Proteome of an Anaerobutyricum hallii and Faecalibacterium prausnitzii co-culture grown on fructose (1 to 226 of 1361)

Two butyrate-producing human gut bacteria, Anaerobutyricum hallii and Faecalibacterium prausnitzii, were grown together anaerobically in YCFA medium with fructose as the carbon source, and proteins were extracted from the cell pellet. F. prausnitzii is one of the most abundant commensals of the human colon and secretes the Microbial Anti-inflammatory Molecule (MAM).

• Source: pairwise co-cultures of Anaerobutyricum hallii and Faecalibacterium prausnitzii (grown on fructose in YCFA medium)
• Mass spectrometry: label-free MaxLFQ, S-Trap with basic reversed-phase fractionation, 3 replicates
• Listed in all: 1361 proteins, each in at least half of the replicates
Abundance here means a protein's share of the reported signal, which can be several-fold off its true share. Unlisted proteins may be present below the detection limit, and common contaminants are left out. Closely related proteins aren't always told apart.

• type I glyceraldehyde-3-phosphate dehydrogenase (WP_005931138.1) — 2.4%
• elongation factor Tu (WP_005930548.1) — 2.3%
• pyruvate:ferredoxin (flavodoxin) oxidoreductase (WP_005929090.1) — 2.1%
• Microbial anti-inflammatory molecule (FAEPRAA2165_01342) — 1.6%
• substrate-binding domain-containing protein (WP_099357292.1) — 1.3%
• electron transfer flavoprotein subunit beta/FixA family protein (WP_005932750.1) — 1.3%
• acetyl-CoA C-acetyltransferase (WP_005932742.1) — 1.2%
• pyruvate, phosphate dikinase (WP_005930157.1) — 1.2%
• bifunctional 4-hydroxy-3-methylbut-2-enyl diphosphate reductase/30S ribosomal protein S1 (WP_005929303.1) — 1.1%
• nitrogen fixation protein NifU (WP_035394767.1) — 1.1%
• elongation factor P (WP_005932902.1) — 1.1%
• reverse rubrerythrin-1 (WP_035394078.1) — 1%
• enoyl-CoA hydratase (WP_005932744.1) — 1%
• 50S ribosomal protein L7/L12 (WP_005931165.1) — 1%
• extracellular solute-binding protein (WP_005934941.1) — 0.98%
• 3-hydroxybutyryl-CoA dehydrogenase (WP_005932746.1) — 0.9%
• 50S ribosomal protein L10 (WP_005931168.1) — 0.84%
• twin-arginine translocation signal domain-containing protein (WP_005932243.1) — 0.82%
• phosphoglycerate kinase (WP_005931064.1) — 0.78%
• extracellular solute-binding protein (WP_035394668.1) — 0.78%
• 50S ribosomal protein L21 (WP_035394408.1) — 0.78%
• carbon starvation protein A (WP_005929235.1) — 0.75%
• electron transfer flavoprotein subunit alpha/FixB family protein (WP_005932752.1) — 0.74%
• 30S ribosomal protein S16 (WP_035394752.1) — 0.71%
• acyl-CoA dehydrogenase (WP_005932748.1) — 0.71%
• trigger factor (WP_005934342.1) — 0.68%
• formate C-acetyltransferase (WP_035394757.1) — 0.68%
• class II fructose-1,6-bisphosphate aldolase (WP_005935203.1) — 0.66%
• sn-glycerol-3-phosphate ABC transporter ATP-binding protein UgpC (WP_005935358.1) — 0.64%
• phosphoenolpyruvate carboxykinase (ATP) (WP_005934816.1) — 0.63%
• hypothetical protein (WP_035394124.1) — 0.63%
• 30S ribosomal protein S4 (WP_005934893.1) — 0.6%
• elongation factor Ts (WP_005932850.1) — 0.58%
• DNA-directed RNA polymerase subunit alpha (WP_035394747.1) — 0.57%
• 50S ribosomal protein L6 (WP_005934907.1) — 0.57%
• ACP S-malonyltransferase (WP_035394840.1) — 0.56%
• flavocytochrome c (WP_005935034.1) — 0.52%
• propionyl-CoA carboxylase (WP_005932669.1) — 0.51%
• 50S ribosomal protein L18 (WP_005934906.1) — 0.49%
• propanediol/glycerol family dehydratase large subunit (WP_096241303.1) from Anaerobutyricum hallii — 0.47%
• 30S ribosomal protein S2 (WP_035394088.1) — 0.47%
• aminopeptidase (WP_005932785.1) — 0.43%
• carbohydrate kinase (WP_005934841.1) — 0.42%
• IMP dehydrogenase (WP_005932823.1) — 0.4%
• ribosome recycling factor (WP_005933879.1) — 0.4%
• ABC transporter substrate-binding protein (WP_005933521.1) — 0.38%
• 30S ribosomal protein S6 (WP_005933510.1) — 0.38%
• enoyl-CoA hydratase (WP_096238951.1) from Anaerobutyricum hallii — 0.38%
• biotin/lipoyl-binding protein (WP_005932671.1) — 0.38%
• triose-phosphate isomerase (WP_005931061.1) — 0.37%
• diol dehydratase small subunit (WP_096241301.1) from Anaerobutyricum hallii — 0.37%
• oxaloacetate decarboxylase subunit alpha (WP_005932672.1) — 0.36%
• 50S ribosomal protein L19 (WP_035394456.1) — 0.36%
• 50S ribosomal protein L4 (WP_005934920.1) — 0.36%
• BMP family ABC transporter substrate-binding protein (WP_035393669.1) — 0.36%
• glucose-1-phosphate adenylyltransferase subunit GlgD (WP_005930299.1) — 0.36%
• hypothetical protein (WP_005931922.1) — 0.36%
• phosphate acetyltransferase (WP_005931805.1) — 0.36%
• aminotransferase class I/II-fold pyridoxal phosphate-dependent enzyme (WP_005931460.1) — 0.35%
• 50S ribosomal protein L1 (WP_005931176.1) — 0.35%
• HU family DNA-binding protein (WP_005933459.1) — 0.35%
• PTS transporter subunit EIIC (WP_005928700.1) — 0.34%
• hypothetical protein (WP_005929676.1) — 0.34%
• molecular chaperone DnaK (WP_005934665.1) — 0.34%
• purine-nucleoside phosphorylase (WP_035393670.1) — 0.33%
• 50S ribosomal protein L13 (WP_005929998.1) — 0.32%
• pyruvate:ferredoxin (flavodoxin) oxidoreductase (WP_096239028.1) from Anaerobutyricum hallii — 0.32%
• twin-arginine translocation signal domain-containing protein (WP_005935432.1) — 0.31%
• twin-arginine translocation signal domain-containing protein (WP_005935407.1) — 0.31%
• twin-arginine translocation signal domain-containing protein (WP_005929625.1) — 0.31%
• sugar kinase (WP_005931436.1) — 0.31%
• bifunctional 4-hydroxy-3-methylbut-2-enyl diphosphate reductase/30S ribosomal protein S1 (WP_096239574.1) from Anaerobutyricum hallii — 0.31%
• 30S ribosomal protein S5 (WP_005934905.1) — 0.3%
• elongation factor G (WP_005929333.1) — 0.3%
• acetate kinase (WP_005934505.1) — 0.3%
• dihydroxyacetone kinase subunit DhaK (WP_096239601.1) from Anaerobutyricum hallii — 0.29%
• elongation factor Tu (WP_096241211.1) from Anaerobutyricum hallii — 0.28%
• cell division protein FtsZ (WP_005935636.1) — 0.27%
• HPr family phosphocarrier protein (WP_005930193.1) — 0.27%
• lactaldehyde reductase (WP_035394173.1) — 0.26%
• elongation factor G (WP_082210757.1) — 0.26%
• electron transfer flavoprotein subunit beta/FixA family protein (WP_021906452.1) from Anaerobutyricum hallii — 0.26%
• 30S ribosomal protein S12 (WP_005930554.1) — 0.25%
• DNA-directed RNA polymerase subunit beta (WP_099357303.1) — 0.25%
• 50S ribosomal protein L11 (WP_005931181.1) — 0.24%
• glycoside hydrolase family 32 protein (WP_005934832.1) — 0.24%
• translation initiation factor IF-3 (WP_099357340.1) — 0.24%
• chaperonin GroEL (WP_005932539.1) — 0.23%
• iron-containing alcohol dehydrogenase (WP_005934526.1) — 0.23%
• hypothetical protein (WP_005929020.1) — 0.23%
• transcription termination/antitermination protein NusG (WP_005931184.1) — 0.22%
• peptidylprolyl isomerase (WP_005934679.1) — 0.22%
• 50S ribosomal protein L2 (WP_005934917.1) — 0.22%
• propanediol/glycerol family dehydratase medium subunit (WP_096241302.1) from Anaerobutyricum hallii — 0.22%
• 3-hydroxyacyl-ACP dehydratase FabZ (WP_005935313.1) — 0.22%
• F0F1 ATP synthase subunit beta (WP_005930261.1) — 0.21%
• extracellular solute-binding protein (WP_035394469.1) — 0.21%
• 50S ribosomal protein L3 (WP_005934921.1) — 0.21%
• 2,3-bisphosphoglycerate-independent phosphoglycerate mutase (WP_005931058.1) — 0.21%
• bifunctional 4-hydroxy-2-oxoglutarate aldolase/2-dehydro-3-deoxy-phosphogluconate aldolase (WP_005931434.1) — 0.21%
• glucose-1-phosphate adenylyltransferase (WP_005930302.1) — 0.2%
• ferredoxin-like protein (WP_005931925.1) — 0.2%
• DAK2 domain-containing protein (WP_005933847.1) — 0.2%
• transcription elongation factor GreA (WP_005935367.1) — 0.2%
• ATP-dependent Clp endopeptidase proteolytic subunit ClpP (WP_098922298.1) — 0.2%
• 4Fe-4S binding protein (WP_035394122.1) — 0.2%
• dTDP-glucose 4,6-dehydratase (WP_005936500.1) — 0.19%
• glucose-6-phosphate isomerase (WP_005932941.1) — 0.19%
• hypothetical protein (WP_035393739.1) — 0.19%
• methionine adenosyltransferase (WP_035393289.1) — 0.19%
• co-chaperone GroES (WP_005932536.1) — 0.19%
• orotate phosphoribosyltransferase (WP_035393285.1) — 0.19%
• hypothetical protein (WP_005929673.1) — 0.19%
• hypothetical protein (WP_035393267.1) — 0.19%
• YebC/PmpR family DNA-binding transcriptional regulator (WP_005933929.1) — 0.19%
• cytidylate kinase-like family protein (WP_005928461.1) — 0.19%
• electron transport complex subunit RsxC (WP_005935145.1) — 0.19%
• glucuronate isomerase (WP_005931478.1) — 0.18%
• phospho-sugar mutase (WP_005933408.1) — 0.18%
• ABC transporter substrate-binding protein (WP_005935350.1) — 0.18%
• class II fructose-1,6-bisphosphate aldolase (WP_096239083.1) from Anaerobutyricum hallii — 0.18%
• RnfABCDGE type electron transport complex subunit B (WP_005935155.1) — 0.18%
• adenylate kinase (WP_005934900.1) — 0.18%
• phosphoribosylaminoimidazolesuccinocarboxamide synthase (WP_035393334.1) — 0.18%
• dTDP-4-dehydrorhamnose 3,5-epimerase (WP_005935131.1) — 0.17%
• adenylosuccinate synthase (WP_035394824.1) — 0.17%
• transcription termination/antitermination protein NusA (WP_097770979.1) — 0.17%
• twin-arginine translocation signal domain-containing protein (WP_005935404.1) — 0.17%
• glucosamine-6-phosphate deaminase (WP_035393193.1) — 0.17%
• 1-phosphofructokinase (WP_005930390.1) — 0.16%
• LL-diaminopimelate aminotransferase (WP_035393999.1) — 0.16%
• polyribonucleotide nucleotidyltransferase (WP_005933140.1) — 0.16%
• translational GTPase TypA (WP_097771893.1) — 0.16%
• aspartate-semialdehyde dehydrogenase (WP_035394444.1) — 0.16%
• aspartate--tRNA(Asn) ligase (WP_099357176.1) — 0.16%
• aldose epimerase (WP_035393707.1) — 0.16%
• acetyl-CoA carboxylase carboxyltransferase subunit alpha (WP_005935299.1) — 0.16%
• N-acetylglucosamine-6-phosphate deacetylase (WP_005928694.1) — 0.15%
• single-stranded DNA-binding protein (WP_005933513.1) — 0.15%
• transketolase family protein (WP_096241215.1) from Anaerobutyricum hallii — 0.15%
• RidA family protein (WP_005931451.1) — 0.15%
• glutamine-hydrolyzing GMP synthase (WP_005930542.1) — 0.15%
• MBL fold metallo-hydrolase (WP_005928799.1) — 0.15%
• glucose-1-phosphate thymidylyltransferase RfbA (WP_005936491.1) — 0.15%
• transketolase family protein (WP_005928481.1) — 0.15%
• isoleucine--tRNA ligase (WP_005934370.1) — 0.15%
• glutamine synthetase type III (WP_097771886.1) — 0.15%
• glycerol kinase GlpK (WP_096239004.1) from Anaerobutyricum hallii — 0.15%
• uracil phosphoribosyltransferase (WP_035393712.1) — 0.15%
• DUF4428 domain-containing protein (WP_005935430.1) — 0.15%
• trigger factor (WP_005928997.1) — 0.14%
• bifunctional metallophosphatase/5'-nucleotidase (WP_005932613.1) — 0.14%
• hypothetical protein (WP_005935141.1) — 0.14%
• translation initiation factor IF-2 (WP_005933130.1) — 0.14%
• glycogen/starch/alpha-glucan phosphorylase (WP_005932328.1) — 0.14%
• mannitol dehydrogenase family protein (WP_005931397.1) — 0.14%
• PTS glucose transporter subunit IIA (WP_035393390.1) — 0.13%
• cysteine synthase A (WP_005936447.1) — 0.13%
• NAD(P)/FAD-dependent oxidoreductase (WP_096241122.1) from Anaerobutyricum hallii — 0.13%
• YbaB/EbfC family nucleoid-associated protein (WP_005931599.1) — 0.13%
• 4-hydroxy-tetrahydrodipicolinate synthase (WP_005934211.1) — 0.12%
• beta-ketoacyl-ACP synthase III (WP_005935301.1) — 0.12%
• F0F1 ATP synthase subunit alpha (WP_005930269.1) — 0.12%
• butyryl-CoA:acetate CoA-transferase (WP_005932736.1) — 0.12%
• DNA-directed RNA polymerase subunit beta' (WP_005930560.1) — 0.12%
• serine--tRNA ligase (WP_005929185.1) — 0.12%
• PTS transporter subunit EIIA (WP_005930392.1) — 0.12%
• 6-phospho-beta-glucosidase (WP_005929477.1) — 0.12%
• M3 family oligoendopeptidase (WP_035394885.1) — 0.12%
• ribose-phosphate pyrophosphokinase (WP_005936461.1) — 0.12%
• ketol-acid reductoisomerase (WP_005346657.1) from Anaerobutyricum hallii — 0.11%
• rRNA maturation RNase YbeY (WP_005934255.1) — 0.11%
• NADP-specific glutamate dehydrogenase (WP_005933898.1) — 0.11%
• histidine triad nucleotide-binding protein (WP_005933383.1) — 0.11%
• glucose-6-phosphate isomerase (WP_021907780.1) from Anaerobutyricum hallii — 0.11%
• phosphoenolpyruvate--protein phosphotransferase (WP_005930190.1) — 0.11%
• extracellular solute-binding protein (WP_157747387.1) — 0.11%
• UMP kinase (WP_005933880.1) — 0.11%
• DivIVA domain-containing protein (WP_099357179.1) — 0.11%
• proline--tRNA ligase (WP_005932298.1) — 0.11%
• KH domain-containing protein (WP_099357267.1) — 0.1%
• substrate-binding domain-containing protein (WP_096241174.1) from Anaerobutyricum hallii — 0.1%
• toxic anion resistance protein (WP_005931526.1) — 0.1%
• alanine--tRNA ligase (WP_005933380.1) — 0.1%
• cysteine desulfurase (WP_005934521.1) — 0.1%
• hypothetical protein (WP_005932905.1) — 0.1%
• sugar ABC transporter ATP-binding protein (WP_005931574.1) — 0.1%
• hypothetical protein (WP_005934452.1) — 0.1%
• sugar ABC transporter permease (WP_005934836.1) — 0.1%
• phosphoribosylformylglycinamidine cyclo-ligase (WP_005932193.1) — 0.099%
• TPM domain-containing protein (WP_005935438.1) — 0.098%
• GTP-binding protein (WP_005934830.1) — 0.097%
• 5-dehydro-4-deoxy-D-glucuronate isomerase (WP_005931438.1) — 0.096%
• acyl--CoA ligase (WP_035394787.1) — 0.096%
• glycoside hydrolase family 2 protein (WP_005928825.1) — 0.096%
• 30S ribosomal protein S18 (WP_005933515.1) — 0.095%
• glutamine--tRNA ligase/YqeY domain fusion protein (WP_005936441.1) — 0.092%
• TIGR03905 family TSCPD domain-containing protein (WP_035394508.1) — 0.091%
• UDP-N-acetylglucosamine diphosphorylase (WP_005930161.1) — 0.091%
• 50S ribosomal protein L10 (WP_096241090.1) from Anaerobutyricum hallii — 0.09%
• 50S ribosomal protein L2 (WP_021907829.1) from Anaerobutyricum hallii — 0.09%
• M24 family metallopeptidase (WP_050762763.1) — 0.089%
• hypothetical protein (WP_005934828.1) — 0.088%
• glutamate--tRNA ligase (WP_035394610.1) — 0.088%
• PTS mannose transporter subunit IIAB (WP_096239530.1) from Anaerobutyricum hallii — 0.087%
• orotidine-5'-phosphate decarboxylase (WP_005929276.1) — 0.087%
• ATP-binding cassette domain-containing protein (WP_005932252.1) — 0.087%
• valine--tRNA ligase (WP_005936542.1) — 0.086%
• 6-phosphofructokinase (WP_097771144.1) — 0.086%
• sporulation protein YtfJ (WP_005932665.1) — 0.086%
• arginine--tRNA ligase (WP_005931205.1) — 0.085%
• thioredoxin, partial (WP_035393488.1) — 0.085%
• ROK family glucokinase (WP_035394699.1) — 0.084%
• SPFH/Band 7/PHB domain protein (WP_035394198.1) — 0.084%
• hypothetical protein (WP_005935445.1) — 0.084%
• putative lipase/acylhydrolase (WP_005931783.1) — 0.084%
• aspartate carbamoyltransferase (WP_035394477.1) — 0.084%
• thioesterase family protein (WP_005928748.1) — 0.082%
• tyrosine--tRNA ligase (WP_097771118.1) — 0.082%
• ABC transporter substrate-binding protein (WP_035393473.1) — 0.081%
• phosphoenolpyruvate--protein phosphotransferase (WP_096240742.1) from Anaerobutyricum hallii — 0.081%
• flavodoxin-dependent (E)-4-hydroxy-3-methylbut-2-enyl-diphosphate synthase (WP_005933865.1) — 0.079%
• glycine--tRNA ligase (WP_097772530.1) — 0.079%
• DUF561 domain-containing protein (WP_005935303.1) — 0.079%
• inosine monophosphate cyclohydrolase (WP_035393990.1) — 0.079%
• acetyl-CoA carboxylase carboxyltransferase subunit beta (WP_005935297.1) — 0.079%

F. prausnitzii proteins dominate the top ranks. They include glyceraldehyde-3-phosphate dehydrogenase, pyruvate:ferredoxin oxidoreductase, MAM and the butyryl-CoA pathway enzymes acetyl-CoA acetyltransferase, 3-hydroxybutyryl-CoA dehydrogenase, enoyl-CoA hydratase, acyl-CoA dehydrogenase and the electron transfer flavoprotein. A. hallii proteins such as the propanediol dehydratase large subunit appear at lower levels.